Platelet glycoprotein 4 (LOC100511343), Sus scrofa [I3LMQ0]

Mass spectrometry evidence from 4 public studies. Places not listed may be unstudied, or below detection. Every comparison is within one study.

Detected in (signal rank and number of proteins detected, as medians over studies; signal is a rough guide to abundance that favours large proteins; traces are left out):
heart	rank 460 of 1400 (1 study)
liver	rank 660 of 1900 (1 study)

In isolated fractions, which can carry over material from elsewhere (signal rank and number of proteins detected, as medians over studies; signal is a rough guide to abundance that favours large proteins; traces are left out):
liver, microsomes	rank 420 of 1600 (1 study)
liver, microsomes	rank 480 of 1800 (1 study)